**Proteome of Aminobacter niigataensis strain MD1 grown on sucrose (rows 1–184 of 739)**

Strain MD1 is an aerobic, facultatively methylotrophic bacterium isolated from wastewater treatment sludge. It grows on the antidiabetic drug metformin by hydrolysing it to dimethylamine, which it uses for growth, and leaves guanylurea behind. Here the strain was grown in mineral medium with sucrose as its only carbon source and harvested in exponential phase. Sucrose is a non-methylotrophic reference condition for comparison with growth on metformin or dimethylamine.

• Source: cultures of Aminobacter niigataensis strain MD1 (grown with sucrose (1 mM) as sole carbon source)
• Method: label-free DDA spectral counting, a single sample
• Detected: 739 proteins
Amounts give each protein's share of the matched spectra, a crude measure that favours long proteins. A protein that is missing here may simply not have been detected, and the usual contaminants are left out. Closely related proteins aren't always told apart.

N7E70_023835 (Arginase family protein): 3.3%; groEL (Chaperonin GroEL): 2.7%; N7E70_023840 (Agmatinase family protein): 1.9%; tuf (Elongation factor Tu): 1.7%; fusA (Elongation factor G): 1.7%; GGQ99_002501 (Branched-chain amino acid transport system substrate-binding protein): 1.5%; GGQ99_001791 (General L-amino acid transport system substrate-binding protein): 1.5%; GGQ99_002866 (Alpha-glucoside transport system substrate-binding protein): 1.5%; GGQ99_001441 (Tripartite-type tricarboxylate transporter receptor subunit TctC): 1.4%; GGQ99_003644 (Oligopeptide transport system substrate-binding protein): 1.2%; GGQ99_003654 (Fructose transport system substrate-binding protein): 1.1%; GGQ99_004294 (Dipeptide transport system substrate-binding protein): 1.1%; rpoC (DNA-directed RNA polymerase subunit beta'): 0.95%.
dnaK (Chaperone protein DnaK): 0.84%; GGQ99_000735 (Polar amino acid transport system substrate-binding protein): 0.77%; rpoB (DNA-directed RNA polymerase subunit beta): 0.76%; GGQ99_003171 (30S ribosomal protein S1): 0.69%; GGQ99_002266 (Glyceraldehyde-3-phosphate dehydrogenase): 0.68%; GGQ99_001490 (Isocitrate dehydrogenase): 0.66%; GGQ99_002032 (Aconitate hydratase): 0.63%; pnp (Polyribonucleotide nucleotidyltransferase): 0.59%; GGQ99_001020 (Simple sugar transport system substrate-binding protein): 0.57%; GGQ99_002500 (Pyruvate carboxylase): 0.55%; atpA (ATP synthase subunit alpha): 0.54%; atpD (ATP synthase subunit beta): 0.52%; GGQ99_004982 (Iron(III) transport system substrate-binding protein): 0.52%.
GGQ99_000931 (Peptidyl-prolyl cis-trans isomerase): 0.51%; tsf (Elongation factor Ts): 0.5%; ilvC (Ketol-acid reductoisomerase (NADP(+))): 0.5%; GGQ99_003401 (Peptide/nickel transport system substrate-binding protein): 0.5%; GGQ99_002147 (S-(hydroxymethyl)glutathione dehydrogenase): 0.46%; GGQ99_004506 (Spermidine/putrescine transport system substrate-binding protein): 0.46%; GGQ99_002227 (D-xylose transport system substrate-binding protein): 0.45%; GGQ99_004523 (Probable sugar-binding periplasmic protein): 0.45%; GGQ99_002270 (Fructose-bisphosphate aldolase): 0.43%; GGQ99_002752 (Oligopeptide transport system substrate-binding protein): 0.43%; tig (Trigger factor): 0.43%; GGQ99_004642 (Putrescine-binding periplasmic protein): 0.41%; rpsE (Small ribosomal subunit protein uS5): 0.4%.
GGQ99_002455 (D-3-phosphoglycerate dehydrogenase): 0.39%; GGQ99_002739 (Basic membrane protein A): 0.37%; rpsG (Small ribosomal subunit protein uS7): 0.36%; rpsB (Small ribosomal subunit protein uS2): 0.35%; GGQ99_000703 (DUF1476 domain-containing protein): 0.35%; leuC (3-isopropylmalate dehydratase large subunit): 0.35%; GGQ99_004455 (Tricarboxylic transport membrane protein): 0.35%; GGQ99_002479 (Acetyl-CoA C-acetyltransferase): 0.34%; GGQ99_001539 (DNA-binding protein HU-beta): 0.34%; GGQ99_003647 (phosphoglucomutase (alpha-D-glucose-1,6-bisphosphate-dependent)): 0.34%; GGQ99_004051 (Multiple sugar transport system substrate-binding protein): 0.34%; leuB (3-isopropylmalate dehydrogenase): 0.34%; rplC (Large ribosomal subunit protein uL3): 0.34%.
GGQ99_002597 (Branched-chain amino acid transport system substrate-binding protein): 0.33%; GGQ99_000377 (Thiamine pyrimidine synthase): 0.32%; GGQ99_002265 (Transketolase): 0.32%; GGQ99_000782 (ABC-type transporter Mla subunit MlaD): 0.32%; ahcY (Adenosylhomocysteinase): 0.32%; GGQ99_004889 (TRAP-type mannitol/chloroaromatic compound transport system substrate-binding protein): 0.32%; GGQ99_000153 (Aminotransferase): 0.32%; GGQ99_000150 (MFS family permease): 0.31%; GGQ99_003955 (Spermidine/putrescine transport system substrate-binding protein): 0.31%; GGQ99_003620 (Superoxide dismutase): 0.31%; GGQ99_002685 (C4-dicarboxylate ABC transporter): 0.3%; GGQ99_004869 (Thiosulfate/3-mercaptopyruvate sulfurtransferase): 0.3%; GGQ99_002756 (Oligopeptide transport system substrate-binding protein): 0.3%.
tolB (Tol-Pal system protein TolB): 0.3%; GGQ99_002869 (Alpha-glucosidase): 0.29%; GGQ99_000521 (Sulfate transport system substrate-binding protein): 0.28%; GGQ99_004990 (Putrescine-binding periplasmic protein): 0.28%; GGQ99_000912 (Glutamine synthetase): 0.28%; rpsD (Small ribosomal subunit protein uS4): 0.28%; clpP (ATP-dependent Clp protease proteolytic subunit): 0.28%; GGQ99_002945 (Probable sugar-binding periplasmic protein): 0.28%; ftsZ (Cell division protein FtsZ): 0.28%; GGQ99_000869 (Parvulin-like PPIase): 0.28%; GGQ99_001011 (Invasion protein IalB): 0.28%; bipA (Large ribosomal subunit assembly factor BipA): 0.28%; GGQ99_004543 (Glutamate synthase (NADPH/NADH) large chain): 0.27%.
ettA (Energy-dependent translational throttle protein EttA): 0.27%; GGQ99_003167 (Uncharacterized protein (TIGR02300 family)): 0.26%; clpB (Chaperone protein ClpB): 0.26%; rplQ (Large ribosomal subunit protein bL17): 0.26%; rpsF (Small ribosomal subunit protein bS6): 0.26%; GGQ99_002470 (Cystine transport system substrate-binding protein): 0.26%; gatB (Aspartyl/glutamyl-tRNA(Asn/Gln) amidotransferase subunit B): 0.26%; GGQ99_004610 (Flagellin): 0.26%; GGQ99_001710 (Glycerol transport system substrate-binding protein): 0.26%; rplE (Large ribosomal subunit protein uL5): 0.26%; carB (Carbamoyl phosphate synthase large chain): 0.25%; GGQ99_000007 (Nucleic acid-binding Zn-ribbon protein): 0.25%; GGQ99_002013 (Parvulin-like PPIase): 0.24%.
GGQ99_003421 (aldehyde dehydrogenase (NAD(+))): 0.24%; argG (Argininosuccinate synthase): 0.24%; rpsQ (Small ribosomal subunit protein uS17): 0.24%; GGQ99_004066 (ABC transport system substrate-binding protein): 0.24%; GGQ99_002321 (Pyruvate kinase): 0.23%; asd (Aspartate-semialdehyde dehydrogenase): 0.23%; GGQ99_002990 (Malate dehydrogenase (Oxaloacetate-decarboxylating)(NADP+)): 0.23%; GGQ99_002754 (D-amino-acid dehydrogenase): 0.23%; GGQ99_002670 (cysteine synthase): 0.23%; rplA (Large ribosomal subunit protein uL1): 0.23%; frr (Ribosome-recycling factor): 0.23%; zwf (Glucose-6-phosphate 1-dehydrogenase): 0.22%; rplS (Large ribosomal subunit protein bL19): 0.22%.
GGQ99_004239 (Polar amino acid transport system substrate-binding protein): 0.22%; ileS (Isoleucine--tRNA ligase): 0.21%; GGQ99_001504 (Fe-S cluster assembly protein SufB): 0.21%; GGQ99_004429 (Beta sliding clamp): 0.21%; argD (Acetylornithine aminotransferase): 0.21%; edd (Phosphogluconate dehydratase): 0.21%; GGQ99_004460 (Methionine adenosyltransferase): 0.21%; GGQ99_000753 (Phospho-2-dehydro-3-deoxyheptonate aldolase): 0.21%; GGQ99_003082 (Branched-chain amino acid transport system substrate-binding protein): 0.21%; GGQ99_003669 (Pyruvate, phosphate dikinase): 0.21%; GGQ99_003733 (Cytochrome c oxidase subunit 2): 0.21%; GGQ99_003624 (Helicase HerA-like C-terminal domain-containing protein): 0.2%; proS (Proline--tRNA ligase): 0.2%.
rplO (Large ribosomal subunit protein uL15): 0.2%; metG (Methionine--tRNA ligase): 0.2%; tal (Probable transaldolase): 0.2%; GGQ99_003693 (Aminomethyltransferase): 0.19%; GGQ99_002056 (sn-glycerol-3-phosphate-binding periplasmic protein UgpB): 0.19%; rplB (Large ribosomal subunit protein uL2): 0.19%; GGQ99_004439 (3-oxoacyl-[acyl-carrier-protein] synthase 1): 0.19%; GGQ99_001997 (Aspartokinase): 0.19%; ilvD (Dihydroxy-acid dehydratase): 0.19%; alaS (Alanine--tRNA ligase): 0.19%; HNQ97_005779 (Fructose transport system substrate-binding protein): 0.19%; sucC (Succinate--CoA ligase): 0.19%; leuS (Leucine--tRNA ligase): 0.19%.
eno (Enolase): 0.19%; valS (Valine--tRNA ligase): 0.19%; rpsC (Small ribosomal subunit protein uS3): 0.19%; ilvE (Branched-chain-amino-acid aminotransferase): 0.19%; rplJ (Large ribosomal subunit protein uL10): 0.19%; pgk (Phosphoglycerate kinase): 0.19%; GGQ99_001590 (Osmoprotectant transport system substrate-binding protein): 0.18%; rplP (Large ribosomal subunit protein uL16): 0.18%; GGQ99_000547 (NADH-quinone oxidoreductase): 0.18%; GGQ99_003573 (Serine protease Do): 0.18%; GGQ99_003994 (Spermidine/putrescine transport system substrate-binding protein): 0.18%; GGQ99_001546 (O-acetylhomoserine (Thiol)-lyase): 0.18%; rpoA (DNA-directed RNA polymerase subunit alpha): 0.17%.
GGQ99_000852 (Citrate synthase): 0.17%; GGQ99_002914 (Spermidine/putrescine transport system substrate-binding protein): 0.17%; rpsM (Small ribosomal subunit protein uS13): 0.17%; GGQ99_004074 (Branched-chain amino acid transport system substrate-binding protein): 0.17%; gatA (Glutamyl-tRNA(Gln) amidotransferase subunit A): 0.17%; GGQ99_003753 (Enoyl-[acyl-carrier-protein] reductase): 0.17%; GGQ99_000046 (Cytochrome b): 0.17%; GGQ99_001075 (Peptide/nickel transport system substrate-binding protein): 0.17%; GGQ99_003046 (Branched-chain amino acid transport system substrate-binding protein): 0.17%; GGQ99_002153 (Basic membrane lipoprotein Med (Substrate-binding protein (PBP1-ABC) superfamily)): 0.17%; murE (UDP-N-acetylmuramoyl-L-alanyl-D-glutamate--2,6-diaminopimelate ligase): 0.17%; GGQ99_000208 (SIMPL domain-containing protein): 0.16%; katG (Catalase-peroxidase): 0.16%.
aspS (Aspartate--tRNA(Asp/Asn) ligase): 0.16%; GGQ99_001381 (SPOR domain-containing protein): 0.16%; secA (Protein translocase subunit SecA): 0.16%; argS (Arginine--tRNA ligase): 0.16%; GGQ99_002954 (Ribose transport system substrate-binding protein): 0.16%; GGQ99_000487 (Acetolactate synthase): 0.15%; GGQ99_001536 (Peptide/nickel transport system substrate-binding protein): 0.15%; mdh (Malate dehydrogenase): 0.15%; hppA (K(+)-insensitive pyrophosphate-energized proton pump): 0.15%; GGQ99_001407 (Biotin carboxylase): 0.15%; GGQ99_004207 (Aminomethyltransferase): 0.15%; GGQ99_000354 (Sulfate transport system substrate-binding protein): 0.15%; glgC (Glucose-1-phosphate adenylyltransferase): 0.15%.
pal (Peptidoglycan-associated lipoprotein): 0.15%; rplX (Large ribosomal subunit protein uL24): 0.15%; GGQ99_005294 (Malate synthase G): 0.15%; thrS (Threonine--tRNA ligase): 0.15%; nusA (Transcription termination/antitermination protein NusA): 0.15%; GGQ99_002513 (methylmalonate-semialdehyde dehydrogenase (CoA acylating)): 0.14%; GGQ99_002238 (Phosphate transport system substrate-binding protein): 0.14%; GGQ99_002178 (FtsP/CotA-like multicopper oxidase with cupredoxin domain): 0.14%; gpmA (2,3-bisphosphoglycerate-dependent phosphoglycerate mutase): 0.14%; rho (Transcription termination factor Rho): 0.14%; secF (Multifunctional fusion protein): 0.14%; GGQ99_003774 (Tetratricopeptide (TPR) repeat protein): 0.14%; tyrS (Tyrosine--tRNA ligase): 0.14%.
ribB (3,4-dihydroxy-2-butanone 4-phosphate synthase): 0.14%; GGQ99_002784 (Serine protein kinase): 0.14%.

Periplasmic substrate-binding proteins of ABC and tripartite transporters are prominent, as is typical of Rhizobiales in minimal medium, and they include an alpha-glucoside binding protein that fits sucrose uptake. Arginase-family and agmatinase-family ureohydrolases lead the list even without metformin present. Chaperones, elongation factors and enzymes of glycolysis and the citric acid cycle make up much of the rest.